== C2orf68 UPF0561 protein C2orf68, Homo sapiens ==

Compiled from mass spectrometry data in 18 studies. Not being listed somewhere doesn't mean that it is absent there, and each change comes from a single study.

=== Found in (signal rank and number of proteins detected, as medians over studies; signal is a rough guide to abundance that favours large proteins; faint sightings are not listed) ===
* hESC-derived organoids	rank 3500 of 7200 (1 study)
* U2OS cells	rank 4000 of 8700 (1 study)
* A549 cells	rank 4500 of 8000 (4 studies, 3700 to 6500)
* HEK293T cells	rank 4200 of 6700 (2 studies, 3500 to 5000)
* HEK293 cells	rank 4700 of 7700 (1 study)
* DAOY cells	rank 4900 of 7000 (1 study)
* prostate cancer cells	rank 5800 of 9600 (1 study)
* induced pluripotent stem cells	rank 5400 of 7900 (1 study)

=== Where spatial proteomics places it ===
* nucleus	NCI-H1975 cells, NCI-H2009 cells, NCI-H727 cells

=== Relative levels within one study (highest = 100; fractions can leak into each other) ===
* haematopoietic and lymphoid cancer cell lines 100, prostate cancer cell lines 48, soft tissue cancer cell lines 47, urinary tract cancer cells 47, down to biliary tract cancer cell lines 19

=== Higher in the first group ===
* gefitinib (48 h) vs untreated, both with control siRNA — human A431 epidermoid carcinoma cells — 1.4-fold (n=3)
* Torin plus CK2 inhibitor vs Torin alone — cultured human cells (FamC set) — 1.4-fold (n=4)
* hypoxia vs normoxia, both at pH 7.4 — human SW1222 colorectal cancer cells — 1.7-fold (n=3)

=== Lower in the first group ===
* MG132 vs DMSO in cysteine-free medium — human HEK293T cells — 1.6-fold (n=4)
* WEHI-092 (6 h) vs DMSO — human MDA-MB-231 breast cancer cells — 1.7-fold (n=5)
* CTCF degradation by IAA (48 h) vs untreated — human SEM B-cell acute lymphoblastic leukemia cells carrying an auxin-inducible degron on CTCF — 1.4-fold (n=3)